Mus musculus Mrm3 – rRNA methyltransferase 3, mitochondrial

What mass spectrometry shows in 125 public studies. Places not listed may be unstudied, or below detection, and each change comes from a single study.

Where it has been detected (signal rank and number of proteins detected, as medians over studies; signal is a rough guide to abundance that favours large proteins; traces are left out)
  γδT17 cells  #790 of 6100 (1 study)
  pancreatic cancer cells  #1200 of 7100 (1 study)
  pluripotent stem cells  #2100 of 7000 (1 study)
  NSC-34 cells  #2100 of 6300 (1 study)
  cortical neurons  #2200 of 7000 (2 studies, 1200 to 3200)
  N9 microglia  #2200 of 6300 (1 study)
  hepatoma cells  #2700 of 8600 (1 study)
  BMA3.1A7 cells  #2200 of 5500 (1 study)
  kidney tubules  #2300 of 6100 (2 studies, 1600 to 3000)
  J774A.1 cells  #2400 of 5900 (1 study)
  immortalized bone marrow-derived macrophages  #2500 of 6300 (1 study)
  Pfa1 cells  #2100 of 4100 (1 study)
  Th17 cells  #2600 of 6000 (1 study)
  mini-oocytes  #2600 of 6000 (1 study)
  cardiomyocytes  #2600 of 5800 (2 studies, 2400 to 2800)
  Neuro-2a cells  #3000 of 7200 (2 studies, 2800 to 3300)
  LLC cells  #2700 of 5500 (1 study)
  splenic red pulp macrophages  #3000 of 6400 (1 study)
  MH22a cells  #3100 of 6300 (1 study)
  MEF cells  #2800 of 5100 (1 study)
  gonadal white adipocytes  #3400 of 7600 (1 study)
  colon epithelial cells  #3400 of 7700 (1 study)
  LM3 cells  #3000 of 5800 (1 study)
  MIN6 cells  #3700 of 8300 (1 study)
  spinal cord stem cell cultures  #3500 of 7700 (1 study)
  spleen  #3700 of 8300 (2 studies, 3100 to 4400)
  heart  #3100 of 5400 (4 studies, 2700 to 3700)
  NIH-3T3 cells  #3500 of 6800 (3 studies, 3200 to 3900)
  diaphragm  #3300 of 6100 (1 study)
  primary myoblasts  #2700 of 4100 (1 study)
  RAW264.7 cells  #3200 of 5300 (3 studies, 3000 to 3300)
  IMG microglial cells  #3900 of 7700 (2 studies, 3300 to 4400)
  BV-2 cells  #3700 of 7100 (2 studies, 3700 to 3800)
  left ventricle  #3100 of 4900 (3 studies, 3100 to 3400)
  right ventricle  #3200 of 4900 (3 studies, 3100 to 3400)
  lymph node T cells  #3800 of 7000 (1 study)
  B cells  #3700 of 6800 (2 studies)
  activated CD4+ T cells  #3200 of 4800 (1 study)
  neuroblastoma tumor  #4300 of 8200 (2 studies, 3700 to 4800)
  embryonic stem cells  #3700 of 6100 (7 studies, 1600 to 5300)
  C2C12 cells  #3700 of 6100 (2 studies, 3000 to 4500)
  Ba/F3 cells  #3700 of 5700 (1 study)
  heart left ventricle  #3500 of 5100 (1 study)
  brown adipose tissue  #4400 of 7900 (1 study)
  E0771 cells  #3900 of 6000 (1 study)
  mIMCD3 cells  #3700 of 5400 (1 study)
  ML-1 cells  #4300 of 7000 (1 study)
  pancreatic islets  #3800 of 5500 (1 study)
  embryonic fibroblasts  #4500 of 7300 (8 studies, middle half 3800 to 5400)
  kidney  #4300 of 6800 (3 studies, 3800 to 4700)
  liver  #4100 of 6000 (5 studies, 2800 to 5500)
  muscle stem cells  #4400 of 6900 (1 study)
  activated B cells  #4700 of 7800 (2 studies, 4200 to 5200)
  blood progenitor cells  #4900 of 8300 (1 study)
  CD8+ T cells  #4600 of 7100 (7 studies, 3800 to 5300)
  B16-F10 cells  #4700 of 7400 (1 study)
  posterior presomitic mesoderm  #4800 of 7400 (1 study)
  prefrontal cortex  #4500 of 6400 (1 study)
  striatum  #5300 of 8800 (1 study)
  anterior presomitic mesoderm  #5000 of 7500 (1 study)
  somites  #5100 of 7800 (1 study)
  brain  #5100 of 7800 (3 studies, 4900 to 5900)
  Hepa 1-6 cells  #5100 of 7800 (1 study)
  primary neurons  #5800 of 9200 (1 study)
  cerebral cortex  #5800 of 8600 (1 study)

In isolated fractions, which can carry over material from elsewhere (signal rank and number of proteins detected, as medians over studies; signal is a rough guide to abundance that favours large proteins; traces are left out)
  mesothelial cells, membranes  #310 of 3700 (1 study)
  heart, mitochondria  #500 of 3000 (1 study)

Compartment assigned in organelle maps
  mitochondrion  E14TG2a cells

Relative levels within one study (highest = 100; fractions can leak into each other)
  fractions of 4T1 cells: motile vesicles 100, blebbisomes 86, 2800 g pellet 32, large extracellular vesicles 11

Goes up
  activated vs naive — primary B cells from mouse lymph nodes — 7.5-fold (n=3)
  LPS and IL-4 (24 h) vs naive — CD19+ B cells sorted from lymph nodes of adult C57BL/6 mice — 5.6-fold (n=3)
  anti-CD40 (40 h) vs naive — B cells purified from lymph nodes of adult C57BL/6 mice — 2.1-fold (n=3)
  anti-CD40 + IL-4 (40 h) vs naive — B cells purified from lymph nodes of adult C57BL/6 mice — 4.7-fold (n=3)
  anti-IgM (40 h) vs naive — B cells purified from lymph nodes of adult C57BL/6 mice — 5.2-fold (n=3)
  anti-IgM + anti-CD40 (40 h) vs naive — B cells purified from lymph nodes of adult C57BL/6 mice — 5.8-fold (n=3); this study has 2 more such comparisons
  CD3/CD28 activation for 24 h vs non-stimulated, empty vector — primary CD4+ T cells from mice transduced with an empty vector — 1.8-fold (n=4)
  CD3/CD28 activation for 48 h vs non-stimulated, empty vector — primary CD4+ T cells from mice transduced with an empty vector — 2.1-fold (n=4)
  CD3/CD28 stimulation for 48 h vs not stimulated, Foxk1 knockout — CD8+ T cells from wild-type mice — 2-fold (n=4)
  wild-type C. rodentium-attached cells (6 dpi) vs uninfected — EpCAM+ colonic epithelial cells sorted from distal colon of C57BL/6 mice — 1.8-fold (n=3)
  CRM12 C. rodentium-attached cells (6 dpi) vs uninfected — EpCAM+ colonic epithelial cells sorted from distal colon of C57BL/6 mice — 2-fold (n=3)
  CYLD-deficient vs wild-type, day 4 of reprogramming — mouse embryonic fibroblasts and early iPSC colonies during reprogramming with Yamanaka factors — 1.5-fold (n=3)
  day 3 vs day 0 of reprogramming, wild-type — mouse embryonic fibroblasts and early iPSC colonies during reprogramming with Yamanaka factors — 1.8-fold (n=3)
  day 3 vs day 0 of reprogramming, CYLD-deficient — mouse embryonic fibroblasts and early iPSC colonies during reprogramming with Yamanaka factors — 2-fold (n=3)
  72 h of epiblast-like cell induction vs untreated — mouse embryonic stem cells (E14TG2a) differentiated towards epiblast-like cells — 1.6-fold (n=4)
  epiblast-like cells (48 h differentiation) vs naive embryonic stem cells, both wild type — epiblast-like cells differentiated for 48 h from mouse J1 embryonic stem cells vs naive mouse J1 embryonic stem cells cultured in 2i/LIF — 1.5-fold (n=3)
  Ssbp1 knockout vs control — ultrapure mitochondria isolated from hearts of 17-week-old mice — 1.3-fold (n=5)
  Lrpprc knockout vs control at 7 weeks of age — Percoll-purified mitochondria from hearts of mice — 2.5-fold (n=4)
  cardiomyocyte Rhot1/2 knockout vs control, at 4 weeks of age — left ventricular heart tissue of mice with cardiomyocyte-selective Rhot1/2 deletion or controls — 1.4-fold (n=6)
  liver-specific Lonp1 knockout vs wild type — liver of mice — 4.5-fold (n=3)
  morula vs 8-cell embryo — mouse oocytes and preimplantation embryos — 1.8-fold (n=3)
  chronic hypoxia vs standard chow diet (normoxia) — right ventricle of adult mice — 1.8-fold (n=4)
  zygotene vs leptotene spermatocytes — sorted male germ cells from mouse testis — 1.9-fold (n=3)
  cold (5 °C) vs thermoneutral (30 °C), 3 weeks — subcutaneous white adipose tissue of male C57BL/6J mice — 2.7-fold (n=5)

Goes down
  Myc knockout vs control — splenic follicular B cells from mice, sorted and activated in culture with anti-IgM and IL-4 for 24 h — 1.5-fold (n=3)
  rapamycin vs no rapamycin, both with anti-IgM + anti-CD40 + IL-4 — primary B cells from mouse lymph nodes, activated in culture — 1.7-fold (n=3)
  Compound 27 Elovl1 inhibitor (7 days) vs vehicle — membrane fraction of bone marrow cells from INR leukemic mice co-cultured with bone marrow endothelial cells — 1.5-fold (n=3)
  germline Ucp1 knockout vs wild type — brown adipose tissue of adult mice — 1.5-fold (n=8)
  C. rodentium-attached vs non-attached cells, wild-type infection at 6 dpi — EpCAM+ colonic epithelial cells sorted from distal colon of C57BL/6 mice — 1.8-fold (n=3)
  C. rodentium-attached vs non-attached cells, CRM12 infection at 6 dpi — EpCAM+ colonic epithelial cells sorted from distal colon of C57BL/6 mice — 1.5-fold (n=3)
  Lsd1 knockout vs wild type — mouse CCE embryonic stem cells — 1.3-fold (n=4)
  low arginine vs normal arginine medium, both with GCN2iB — mouse MBEC4 brain microvascular endothelial cells — 1.6-fold (n=3)
  postnatal day 15 vs day 10 — oocytes isolated from mouse ovaries — quantified only in P10 (n=6)
  Pkp2 conditional knockout vs control — right ventricle of mice — 1.5-fold (n=5)
  early pachytene vs zygotene spermatocytes — sorted male germ cells from mouse testis — 1.6-fold (n=3)

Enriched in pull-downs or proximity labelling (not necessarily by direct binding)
  EU-labelled vs no-EU control, 0 h of NANOG degradation — EU-RNA click-chemistry pull-downs from mouse embryonic stem cells — quantified only in EU 0 h (n=3)
  EU-labelled vs no-EU control, 2 h of NANOG degradation — EU-RNA click-chemistry pull-downs from mouse embryonic stem cells — quantified only in EU 2 h (n=3)
  EU-labelled vs no-EU control, 6 h of NANOG degradation — EU-RNA click-chemistry pull-downs from mouse embryonic stem cells — quantified only in EU 6 h (n=3)

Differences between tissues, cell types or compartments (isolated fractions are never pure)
  MoVes vs small EVs — extracellular vesicles from mouse 4T1 breast cancer cells — quantified only in MoVes (n=3)
  MoVes vs large EVs — extracellular vesicles from mouse 4T1 breast cancer cells — 6.7-fold higher (n=3)
  left atrium vs left ventricle — heart tissue of mice — 2.2-fold lower (n=3)
  right atrium vs right ventricle — heart tissue of mice — 3.4-fold lower (n=3)

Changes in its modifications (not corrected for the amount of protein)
  S42 phosphorylation (Q5ND52): TNF vs untreated, both insulin-stimulated — mouse 3T3-L1 adipocytes differentiated in culture — 1.7-fold lower (n=4)
  S42 phosphorylation (Q5ND52): HBSS starvation (1 h) vs fed DMEM, in ULK1-re-expressing cells — ULK1/ULK2 double knockout mouse embryonic fibroblasts — 1.6-fold higher (n=5)